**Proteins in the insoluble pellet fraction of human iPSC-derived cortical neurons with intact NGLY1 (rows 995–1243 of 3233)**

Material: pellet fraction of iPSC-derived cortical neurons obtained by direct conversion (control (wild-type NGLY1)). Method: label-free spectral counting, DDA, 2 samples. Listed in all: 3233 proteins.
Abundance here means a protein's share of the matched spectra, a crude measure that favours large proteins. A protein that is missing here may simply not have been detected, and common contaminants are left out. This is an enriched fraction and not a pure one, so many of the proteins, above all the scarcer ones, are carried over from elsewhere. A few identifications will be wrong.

| Rank | Symbol | Protein name | Abundance (%) | Usual location |
| --- | --- | --- | --- | --- |
| 995 | ST13 | Hsc70-interacting protein | 0.029 | cytoplasm |
| 996 | MDH1 | Malate dehydrogenase, cytoplasmic | 0.029 | cytoplasm and cytosol |
| 997 | HARS2 | Histidine--tRNA ligase, mitochondrial | 0.029 | mitochondrion |
| 998 | RCN1 | Reticulocalbin-1 | 0.029 | endoplasmic reticulum |
| 999 | MYL6 | Myosin light polypeptide 6 | 0.029 |  |
| 1000 | COX5A | Cytochrome c oxidase subunit 5A, mitochondrial | 0.029 | mitochondrion |
| 1001 | TRA2B | Transformer-2 protein homolog beta | 0.029 | nucleus |
| 1002 | CSNK2A2 | Casein kinase II subunit alpha' | 0.029 | nucleus and cytoplasm |
| 1003 | PDIA5 | Protein disulfide-isomerase A5 | 0.029 | endoplasmic reticulum |
| 1004 | SGTA | Small glutamine-rich tetratricopeptide repeat-containing protein alpha | 0.029 | cytoplasm and nucleus |
| 1005 | PTGES3 | Prostaglandin E synthase 3 | 0.029 | cytoplasm |
| 1006 | ACIN1 | Apoptotic chromatin condensation inducer in the nucleus | 0.029 | nucleus and nucleoplasm |
| 1007 | COLGALT1 | Procollagen galactosyltransferase 1 | 0.029 | endoplasmic reticulum |
| 1008 | NAP1L4 | Nucleosome assembly protein 1-like 4 | 0.029 | nucleus and cytoplasm |
| 1009 | UBTF | Nucleolar transcription factor 1 | 0.029 | nucleus and nucleolus |
| 1010 | TWF2 | Twinfilin-2 | 0.029 | cytoplasm and cytoskeleton |
| 1011 | KPNA6 | Importin subunit alpha-7 | 0.029 |  |
| 1012 | RPL11 | Large ribosomal subunit protein uL5 | 0.029 | nucleus and nucleolus |
| 1013 | DNAJC13 | DnaJ homolog subfamily C member 13 | 0.029 | early endosome and early endosome membrane |
| 1014 | PLOD1 | Procollagen-lysine,2-oxoglutarate 5-dioxygenase 1 | 0.029 | rough endoplasmic reticulum membrane |
| 1015 | SNCG | Gamma-synuclein | 0.029 | cytoplasm and perinuclear region |
| 1016 | MCM2 | DNA replication licensing factor MCM2 | 0.029 | nucleus and chromosome |
| 1017 | EIF3H | Eukaryotic translation initiation factor 3 subunit H | 0.028 | cytoplasm |
| 1018 | COPS2 | COP9 signalosome complex subunit 2 | 0.028 | cytoplasm and nucleus |
| 1019 | DCTN2 | Dynactin subunit 2 | 0.028 | cytoplasm and cytoskeleton |
| 1020 | GNA13 | Guanine nucleotide-binding protein subunit alpha-13 | 0.028 | cell membrane and melanosome |
| 1021 | NEDD4L | E3 ubiquitin-protein ligase NEDD4-like | 0.028 | cytoplasm and Golgi |
| 1022 | PPP1CB | Serine/threonine-protein phosphatase PP1-beta catalytic subunit | 0.028 | cytoplasm and nucleus |
| 1023 | ELAVL3 | ELAV-like protein 3 | 0.028 |  |
| 1024 | BCAT2 | Branched-chain-amino-acid aminotransferase, mitochondrial | 0.028 | mitochondrion |
| 1025 | GPSM1 | G-protein-signaling modulator 1 | 0.028 | cytoplasm and cytosol |
| 1026 | ARL3 | ADP-ribosylation factor-like protein 3 | 0.028 | Golgi and cytoplasm |
| 1027 | SRSF9 | Serine/arginine-rich splicing factor 9 | 0.028 | nucleus |
| 1028 | GSTO1 | Glutathione S-transferase omega-1 | 0.028 | cytoplasm and cytosol |
| 1029 | PACSIN2 | Protein kinase C and casein kinase substrate in neurons protein 2 | 0.028 | cytoplasm and cytoskeleton |
| 1030 | MT-CO2 | Cytochrome c oxidase subunit 2 | 0.028 | mitochondrion |
| 1031 | ABAT | 4-aminobutyrate aminotransferase, mitochondrial | 0.028 | mitochondrion |
| 1032 | RTCA | RNA 3'-terminal phosphate cyclase | 0.028 | nucleus and nucleoplasm |
| 1033 | PSMD8 | 26S proteasome non-ATPase regulatory subunit 8 | 0.028 |  |
| 1034 | LUC7L3 | Luc7-like protein 3 | 0.028 | nucleus |
| 1035 | GYS1 | Glycogen [starch] synthase, muscle | 0.028 |  |
| 1036 | NDUFB10 | NADH dehydrogenase [ubiquinone] 1 beta subcomplex subunit 10 | 0.028 | mitochondrion |
| 1037 | TUBB6 | Tubulin beta-6 chain | 0.028 | cytoplasm and cytoskeleton |
| 1038 | IVD | Isovaleryl-CoA dehydrogenase, mitochondrial | 0.028 | mitochondrion |
| 1039 | KALRN | Kalirin | 0.028 | cytoplasm and cytoskeleton |
| 1040 | TRIM3 | Tripartite motif-containing protein 3 | 0.027 | cytoplasm and early endosome |
| 1041 | RHOT1 | Mitochondrial Rho GTPase 1 | 0.027 | mitochondrion |
| 1042 | GLO1 | Lactoylglutathione lyase | 0.027 |  |
| 1043 | GPT2 | Alanine aminotransferase 2 | 0.027 |  |
| 1044 | DHRS7 | Dehydrogenase/reductase SDR family member 7 | 0.027 | endoplasmic reticulum |
| 1045 | FHL1 | Four and a half LIM domains protein 1 | 0.027 | cytoplasm and nucleus |
| 1046 | PIP4K2B | Phosphatidylinositol 5-phosphate 4-kinase type-2 beta | 0.027 | endoplasmic reticulum and cell membrane |
| 1047 | DBT | Lipoamide acyltransferase component of branched-chain alpha-keto acid dehydrogenase complex, mitochondrial | 0.027 | mitochondrion |
| 1048 | MGST3 | Glutathione S-transferase 3, mitochondrial | 0.027 | mitochondrion |
| 1049 | HNRNPH2 | Heterogeneous nuclear ribonucleoprotein H2 | 0.027 | nucleus and nucleoplasm |
| 1050 | CHID1 | Chitinase domain-containing protein 1 | 0.027 | secreted and lysosome |
| 1051 | SKIC3 | Superkiller complex protein 3 | 0.027 | cytoplasm and nucleus |
| 1052 | SHTN1 | Shootin-1 | 0.027 | perikaryon and cell projection |
| 1053 | BTBD17 | BTB/POZ domain-containing protein 17 | 0.027 | secreted |
| 1054 | RAB21 | Ras-related protein Rab-21 | 0.027 | endoplasmic reticulum and Golgi |
| 1055 | MRPL1 | Large ribosomal subunit protein uL1m | 0.027 | mitochondrion |
| 1056 | MRPS31 | Small ribosomal subunit protein mS31 | 0.027 | mitochondrion |
| 1057 | DNAJB1 | DnaJ homolog subfamily B member 1 | 0.027 | cytoplasm and nucleus |
| 1058 | SRP54 | Signal recognition particle subunit SRP54 | 0.027 | nucleus and cytoplasm |
| 1059 | STT3B | Dolichyl-diphosphooligosaccharide--protein glycosyltransferase subunit STT3B | 0.027 | endoplasmic reticulum |
| 1060 | XPOT | Exportin-T | 0.027 | nucleus and cytoplasm |
| 1061 | MCCC2 | Methylcrotonoyl-CoA carboxylase beta chain, mitochondrial | 0.027 | mitochondrion |
| 1062 | NASP | Nuclear autoantigenic sperm protein | 0.027 | cytoplasm and nucleus |
| 1063 | IQGAP1 | Ras GTPase-activating-like protein IQGAP1 | 0.027 | cell membrane and nucleus |
| 1064 | CLIC4 | Chloride intracellular channel protein 4 | 0.027 | cytoplasm and cytoskeleton |
| 1065 | SUB1 | Activated RNA polymerase II transcriptional coactivator p15 | 0.027 | nucleus |
| 1066 | ATAD1 | Outer mitochondrial transmembrane helix translocase | 0.027 | mitochondrion and peroxisome |
| 1067 | H1-10 | Histone H1.10 | 0.027 | nucleus and chromosome |
| 1068 | MYL12B/MYL12A | Myosin regulatory light chain 12B | 0.026 |  |
| 1069 | AASDHPPT | L-aminoadipate-semialdehyde dehydrogenase-phosphopantetheinyl transferase | 0.026 | cytoplasm and cytosol |
| 1070 | ARL8A | ADP-ribosylation factor-like protein 8A | 0.026 | late endosome membrane and lysosome |
| 1071 | TFAM | Transcription factor A, mitochondrial | 0.026 | mitochondrion |
| 1072 | PAPSS1 | Bifunctional 3'-phosphoadenosine 5'-phosphosulfate synthase 1 | 0.026 |  |
| 1073 | KPNA4 | Importin subunit alpha-3 | 0.026 | cytoplasm and nucleus |
| 1074 | RPS20 | Small ribosomal subunit protein uS10 | 0.026 | cytoplasm |
| 1075 | PPP5C | Serine/threonine-protein phosphatase 5 | 0.026 | nucleus and cytoplasm |
| 1076 | VPS29 | Vacuolar protein sorting-associated protein 29 | 0.026 | cytoplasm and membrane |
| 1077 | RNPS1 | RNA-binding protein with serine-rich domain 1 | 0.026 | nucleus and cytoplasm |
| 1078 | TUBB4B | Tubulin beta-4B chain | 0.026 | cytoplasm and cytoskeleton |
| 1079 | TPT1 | Translationally-controlled tumor protein | 0.026 | cytoplasm |
| 1080 | PCCA | Propionyl-CoA carboxylase alpha chain, mitochondrial | 0.026 | mitochondrion |
| 1081 | METAP1 | Methionine aminopeptidase 1 | 0.026 | cytoplasm |
| 1082 | SNU13 | NHP2-like protein 1 | 0.026 | nucleus and nucleolus |
| 1083 | SEC22B | Vesicle-trafficking protein SEC22b | 0.026 | endoplasmic reticulum and Golgi |
| 1084 | GPS1 | COP9 signalosome complex subunit 1 | 0.026 | cytoplasm and nucleus |
| 1085 | FDPS | Farnesyl pyrophosphate synthase | 0.026 | cytoplasm |
| 1086 | SH3PXD2B | SH3 and PX domain-containing protein 2B | 0.026 | cytoplasm and cell projection |
| 1087 | CSNK1A1 | Casein kinase I isoform alpha | 0.026 | cytoplasm and cytoskeleton |
| 1088 | LIN28B | Protein lin-28 homolog B | 0.026 | nucleus and nucleolus |
| 1089 | DGLUCY | D-glutamate cyclase, mitochondrial | 0.026 | mitochondrion |
| 1090 | THRAP3 | Thyroid hormone receptor-associated protein 3 | 0.026 | nucleus and nucleoplasm |
| 1091 | ABCD3 | ATP-binding cassette sub-family D member 3 | 0.026 | peroxisome |
| 1092 | CTNND2 | Catenin delta-2 | 0.026 | nucleus and cell junction |
| 1093 | RAB18 | Ras-related protein Rab-18 | 0.026 | endoplasmic reticulum and Golgi |
| 1094 | SAMHD1 | Deoxynucleoside triphosphate triphosphohydrolase SAMHD1 | 0.026 | nucleus and chromosome |
| 1095 | TM9SF2 | Transmembrane 9 superfamily member 2 | 0.026 | endosome membrane and Golgi |
| 1096 | PYGL | Glycogen phosphorylase, liver form | 0.026 | cytoplasm and cytosol |
| 1097 | TBL3 | Transducin beta-like protein 3 | 0.026 | nucleus and nucleolus |
| 1098 | EPB41L1 | Band 4.1-like protein 1 | 0.026 | cytoplasm and cytoskeleton |
| 1099 | SRSF10 | Serine/arginine-rich splicing factor 10 | 0.026 | nucleus and cytoplasm |
| 1100 | SLC27A4 | Long-chain fatty acid transport protein 4 | 0.026 | endoplasmic reticulum |
| 1101 | WDR7 | WD repeat-containing protein 7 | 0.026 |  |
| 1102 | RPL19 | Large ribosomal subunit protein eL19 | 0.026 | cytoplasm |
| 1103 | SUN2 | SUN domain-containing protein 2 | 0.026 | nucleus and endosome membrane |
| 1104 | AIMP1 | Aminoacyl tRNA synthase complex-interacting multifunctional protein 1 | 0.026 | nucleus and cytoplasm |
| 1105 | TPP2 | Tripeptidyl-peptidase 2 | 0.026 | cytoplasm and nucleus |
| 1106 | MARK3 | MAP/microtubule affinity-regulating kinase 3 | 0.026 | cell membrane and cell projection |
| 1107 | SLC25A22 | Mitochondrial glutamate carrier 1 | 0.026 | mitochondrion |
| 1108 | LGALS1 | Galectin-1 | 0.026 | secreted and extracellular space |
| 1109 | RPL24 | Large ribosomal subunit protein eL24 | 0.026 | cytoplasm |
| 1110 | AHCYL1 | S-adenosylhomocysteine hydrolase-like protein 1 | 0.026 | endoplasmic reticulum and cytoplasm |
| 1111 | LYPLA1 | Acyl-protein thioesterase 1 | 0.026 | cytoplasm and cell membrane |
| 1112 | SEC62 | Translocation protein SEC62 | 0.026 | endoplasmic reticulum |
| 1113 | PPIL1 | Peptidyl-prolyl cis-trans isomerase-like 1 | 0.026 | nucleus |
| 1114 | GNAI1 | Guanine nucleotide-binding protein G(i) subunit alpha-1 | 0.026 | nucleus and cytoplasm |
| 1115 | ATP6V1C1 | V-type proton ATPase subunit C 1 | 0.026 | cytoplasmic vesicle and secretory vesicle |
| 1116 | RAB35 | Ras-related protein Rab-35 | 0.026 | cell membrane and membrane |
| 1117 | VAV2 | Guanine nucleotide exchange factor VAV2 | 0.026 |  |
| 1118 | FLII | Protein flightless-1 homolog | 0.026 | nucleus and cytoplasm |
| 1119 | SMARCC1 | SWI/SNF complex subunit SMARCC1 | 0.026 | nucleus and cytoplasm |
| 1120 | GATD3 | Glutamine amidotransferase-like class 1 domain-containing protein 3, mitochondrial | 0.026 | mitochondrion |
| 1121 | CDK11B/CDK11A | Cyclin-dependent kinase 11B | 0.026 | cytoplasm and nucleus |
| 1122 | DNAJC10 | DnaJ homolog subfamily C member 10 | 0.026 | endoplasmic reticulum |
| 1123 | ATP6V0D1 | V-type proton ATPase subunit d 1 | 0.026 | membrane and lysosome |
| 1124 | CRIP2 | Cysteine-rich protein 2 | 0.026 |  |
| 1125 | HCFC1 | Host cell factor 1 | 0.025 | cytoplasm and nucleus |
| 1126 | RPL31 | Large ribosomal subunit protein eL31 | 0.025 | cytoplasm |
| 1127 | ALDH16A1 | Aldehyde dehydrogenase family 16 member A1 | 0.025 |  |
| 1128 | DNAJA3 | DnaJ homolog subfamily A member 3, mitochondrial | 0.025 | mitochondrion and cytoplasm |
| 1129 | ARVCF | Splicing regulator ARVCF | 0.025 | cell junction and adherens junction |
| 1130 | TMED2 | Transmembrane emp24 domain-containing protein 2 | 0.025 | cytoplasmic vesicle membrane and cytoplasmic vesicle |
| 1131 | CAMK2G | Calcium/calmodulin-dependent protein kinase type II subunit gamma | 0.025 | sarcoplasmic reticulum membrane |
| 1132 | WASHC4 | WASH complex subunit 4 | 0.025 | early endosome |
| 1133 | SKIC2 | Superkiller complex protein 2 | 0.025 | nucleus and cytoplasm |
| 1134 | MYCBP2 | E3 ubiquitin-protein ligase MYCBP2 | 0.025 | nucleus and cell projection |
| 1135 | AFDN | Afadin | 0.025 | cell junction and adherens junction |
| 1136 | ADSL | Adenylosuccinate lyase | 0.025 |  |
| 1137 | MVK | Mevalonate kinase | 0.025 | cytoplasm and peroxisome |
| 1138 | PDHX | Pyruvate dehydrogenase protein X component, mitochondrial | 0.025 | mitochondrion |
| 1139 | CTNNBL1 | Beta-catenin-like protein 1 | 0.025 | nucleus and cytoplasm |
| 1140 | ARF5 | ADP-ribosylation factor 5 | 0.025 | Golgi and cytoplasm |
| 1141 | MAPK3 | Mitogen-activated protein kinase 3 | 0.025 | cytoplasm and nucleus |
| 1142 | UCHL5 | Ubiquitin carboxyl-terminal hydrolase isozyme L5 | 0.025 | cytoplasm and nucleus |
| 1143 | MTCH1 | Mitochondrial carrier homolog 1 | 0.025 | mitochondrion |
| 1144 | ACTR10 | Actin-related protein 10 | 0.025 | cytoplasm and cytoskeleton |
| 1145 | PPME1 | Protein phosphatase methylesterase 1 | 0.025 |  |
| 1146 | RPS27 | Small ribosomal subunit protein eS27 | 0.025 | cytoplasm and nucleus |
| 1147 | TBC1D24 | TBC1 domain family member 24 | 0.025 | cell membrane and cytoplasm |
| 1148 | NAE1 | NEDD8-activating enzyme E1 regulatory subunit | 0.025 | cell membrane |
| 1149 | PDP1 | [Pyruvate dehydrogenase [acetyl-transferring]]-phosphatase 1, mitochondrial | 0.025 | mitochondrion |
| 1150 | UBA3 | NEDD8-activating enzyme E1 catalytic subunit | 0.025 |  |
| 1151 | H1-0 | Histone H1.0 | 0.025 | nucleus and chromosome |
| 1152 | UQCRB | Cytochrome b-c1 complex subunit 7 | 0.025 | mitochondrion |
| 1153 | SKIC8 | Superkiller complex protein 8 | 0.025 | nucleus and cytoplasm |
| 1154 | DIS3 | Exosome complex exonuclease RRP44 | 0.025 | cytoplasm and nucleus |
| 1155 | USP47 | Ubiquitin carboxyl-terminal hydrolase 47 | 0.025 | cytoplasm |
| 1156 | DDB1 | DNA damage-binding protein 1 | 0.025 | cytoplasm and nucleus |
| 1157 | CDC42 | Cell division control protein 42 homolog | 0.025 | cell membrane and cytoplasm |
| 1158 | EIF3F | Eukaryotic translation initiation factor 3 subunit F | 0.025 | cytoplasm |
| 1159 | CSK | Tyrosine-protein kinase CSK | 0.025 | cytoplasm and cell membrane |
| 1160 | GSN | Gelsolin | 0.025 | cytoplasm and cytoskeleton |
| 1161 | MTOR | Serine/threonine-protein kinase mTOR | 0.025 | lysosome and endoplasmic reticulum |
| 1162 | SRC | Proto-oncogene tyrosine-protein kinase Src | 0.025 | cell membrane and mitochondrion |
| 1163 | CISD1 | CDGSH iron-sulfur domain-containing protein 1 | 0.025 | mitochondrion |
| 1164 | SPTLC1 | Serine palmitoyltransferase 1 | 0.025 | endoplasmic reticulum |
| 1165 | ZMPSTE24 | CAAX prenyl protease 1 homolog | 0.025 | endoplasmic reticulum and nucleus |
| 1166 | BUB3 | Mitotic checkpoint protein BUB3 | 0.025 | nucleus and chromosome |
| 1167 | LAS1L | Ribosomal biogenesis protein LAS1L | 0.025 | nucleus and nucleolus |
| 1168 | ACOT2 | Acyl-coenzyme A thioesterase 2, mitochondrial | 0.024 | mitochondrion |
| 1169 | NME2 | Nucleoside diphosphate kinase B | 0.024 | cytoplasm and cell projection |
| 1170 | CAMK2B | Calcium/calmodulin-dependent protein kinase type II subunit beta | 0.024 | cytoplasm and cytoskeleton |
| 1171 | PGM2L1 | Glucose 1,6-bisphosphate synthase | 0.024 | cytoplasm and cytosol |
| 1172 | ARG2 | Arginase-2, mitochondrial | 0.024 | mitochondrion |
| 1173 | SYN3 | Synapsin-3 | 0.024 | cytoplasmic vesicle and secretory vesicle |
| 1174 | NLN | Neurolysin, mitochondrial | 0.024 | mitochondrion and cytoplasm |
| 1175 | AHSA1 | Activator of 90 kDa heat shock protein ATPase homolog 1 | 0.024 | cytoplasm and cytosol |
| 1176 | RPL35A | Large ribosomal subunit protein eL33 | 0.024 | cytoplasm |
| 1177 | PIP4K2C | Phosphatidylinositol 5-phosphate 4-kinase type-2 gamma | 0.024 | endoplasmic reticulum and cytoplasm |
| 1178 | SCFD1 | Sec1 family domain-containing protein 1 | 0.024 | cytoplasm and endoplasmic reticulum |
| 1179 | SORD | Sorbitol dehydrogenase | 0.024 | mitochondrion and cell projection |
| 1180 | NAPG | Gamma-soluble NSF attachment protein | 0.024 | membrane and Golgi |
| 1181 | MTX2 | Metaxin-2 | 0.024 | mitochondrion |
| 1182 | KYAT3 | Kynurenine--oxoglutarate transaminase 3 | 0.024 |  |
| 1183 | RAE1 | mRNA export factor RAE1 | 0.024 | cytoplasm and nucleus |
| 1184 | SRM | Spermidine synthase | 0.024 |  |
| 1185 | ATL2 | Atlastin-2 | 0.024 | endoplasmic reticulum |
| 1186 | SFXN3 | Sideroflexin-3 | 0.024 | mitochondrion |
| 1187 | RAB5C | Ras-related protein Rab-5C | 0.024 | cell membrane and early endosome membrane |
| 1188 | NUP85 | Nuclear pore complex protein Nup85 | 0.024 | nucleus and nuclear pore complex |
| 1189 | MRPS22 | Small ribosomal subunit protein mS22 | 0.024 | mitochondrion |
| 1190 | RPS23 | Small ribosomal subunit protein uS12 | 0.024 | cytoplasm and cytosol |
| 1191 | PPID | Peptidyl-prolyl cis-trans isomerase D | 0.024 | cytoplasm and nucleus |
| 1192 | PGAM5 | Serine/threonine-protein phosphatase PGAM5, mitochondrial | 0.024 | mitochondrion |
| 1193 | APP | Amyloid-beta precursor protein | 0.024 | cell membrane and membrane |
| 1194 | CHORDC1 | Cysteine and histidine-rich domain-containing protein 1 | 0.024 |  |
| 1195 | ARCN1 | Coatomer subunit delta | 0.024 | cytoplasm and Golgi |
| 1196 | RAB3A | Ras-related protein Rab-3A | 0.024 | cytoplasm and cytosol |
| 1197 | SPCS2 | Signal peptidase complex subunit 2 | 0.024 | endoplasmic reticulum |
| 1198 | FKBP8 | Peptidyl-prolyl cis-trans isomerase FKBP8 | 0.024 | mitochondrion |
| 1199 | ERP29 | Endoplasmic reticulum resident protein 29 | 0.024 | endoplasmic reticulum and melanosome |
| 1200 | PNPT1 | Polyribonucleotide nucleotidyltransferase 1, mitochondrial | 0.024 | cytoplasm and mitochondrion |
| 1201 | SYT11 | Synaptotagmin-11 | 0.024 | cytoplasmic vesicle membrane and perikaryon |
| 1202 | RPS15 | Small ribosomal subunit protein uS19 | 0.024 | cytoplasm |
| 1203 | RTN1 | Reticulon-1 | 0.024 | endoplasmic reticulum and Golgi |
| 1204 | SEC61A1 | Protein transport protein Sec61 subunit alpha isoform 1 | 0.024 | endoplasmic reticulum |
| 1205 | STT3A | Dolichyl-diphosphooligosaccharide--protein glycosyltransferase subunit STT3A | 0.024 | endoplasmic reticulum |
| 1206 | MFN2 | Mitofusin-2 | 0.023 | mitochondrion |
| 1207 | EBF3 | Transcription factor COE3 | 0.023 | nucleus |
| 1208 | SMU1 | WD40 repeat-containing protein SMU1 | 0.023 | cytoplasm and nucleus |
| 1209 | WDR37 | WD repeat-containing protein 37 | 0.023 | cytoplasm and nucleus |
| 1210 | DMXL2 | DmX-like protein 2 | 0.023 | cytoplasmic vesicle and secretory vesicle |
| 1211 | AP3M1 | AP-3 complex subunit mu-1 | 0.023 | Golgi and cytoplasmic vesicle membrane |
| 1212 | SDHB | Succinate dehydrogenase [ubiquinone] iron-sulfur subunit, mitochondrial | 0.023 | mitochondrion |
| 1213 | TES | Testin | 0.023 | cytoplasm and cell junction |
| 1214 | IDH3G | Isocitrate dehydrogenase [NAD] subunit gamma, mitochondrial | 0.023 | mitochondrion |
| 1215 | KLC4 | Kinesin light chain 4 | 0.023 | cytoplasm and cytoskeleton |
| 1216 | TIPRL | TIP41-like protein | 0.023 | cytoplasm |
| 1217 | SBF1 | Myotubularin-related protein 5 | 0.023 | cytoplasm and perinuclear region |
| 1218 | DNAJC7 | DnaJ homolog subfamily C member 7 | 0.023 | cytoplasm and nucleus |
| 1219 | EPB41 | Protein 4.1 | 0.023 | cytoplasm and cytoskeleton |
| 1220 | PEG10 | Retrotransposon-derived protein PEG10 | 0.023 | extracellular vesicle membrane and cytoplasm |
| 1221 | LARP1 | La-related protein 1 | 0.023 | cytoplasm and cytoplasmic granule |
| 1222 | NARS2 | Asparaginyl-tRNA synthetase | 0.023 | mitochondrion |
| 1223 | CPSF6 | Cleavage and polyadenylation specificity factor subunit 6 | 0.023 | nucleus and nucleoplasm |
| 1224 | AKR7A2 | Aflatoxin B1 aldehyde reductase member 2 | 0.023 | mitochondrion and Golgi |
| 1225 | ATP5MG | ATP synthase F(0) complex subunit g, mitochondrial | 0.023 | mitochondrion |
| 1226 | GCDH | Glutaryl-CoA dehydrogenase, mitochondrial | 0.023 | mitochondrion |
| 1227 | RPL30 | Large ribosomal subunit protein eL30 | 0.023 | cytoplasm |
| 1228 | ACTL6B | Actin-like protein 6B | 0.023 | nucleus |
| 1229 | RPL22 | Large ribosomal subunit protein eL22 | 0.023 | cytoplasm |
| 1230 | PTPN11 | Tyrosine-protein phosphatase non-receptor type 11 | 0.023 | cytoplasm and nucleus |
| 1231 | PHF6 | PHD finger protein 6 | 0.023 | nucleus and nucleolus |
| 1232 | SUCLG2 | Succinate--CoA ligase [GDP-forming] subunit beta, mitochondrial | 0.023 | mitochondrion |
| 1233 | PLCG1 | 1-phosphatidylinositol 4,5-bisphosphate phosphodiesterase gamma-1 | 0.023 | cell projection and lamellipodium |
| 1234 | GALE | UDP-glucose 4-epimerase | 0.023 |  |
| 1235 | AOX1 | Aldehyde oxidase | 0.023 | cytoplasm |
| 1236 | FLOT1 | Flotillin-1 | 0.023 | cell membrane and endosome |
| 1237 | AK4 | Adenylate kinase 4, mitochondrial | 0.023 | mitochondrion |
| 1238 | ABHD16A | Phosphatidylserine lipase ABHD16A | 0.022 | membrane |
| 1239 | DRG2 | Developmentally-regulated GTP-binding protein 2 | 0.022 | nucleus and cytoplasm |
| 1240 | GNL1 | Guanine nucleotide-binding protein-like 1 | 0.022 |  |
| 1241 | AARSD1 | Alanyl-tRNA editing protein Aarsd1 | 0.022 | cytoplasm |
| 1242 | CTSB | Cathepsin B | 0.022 | lysosome and melanosome |
| 1243 | DHTKD1 | 2-oxoadipate dehydrogenase complex component E1 | 0.022 | mitochondrion |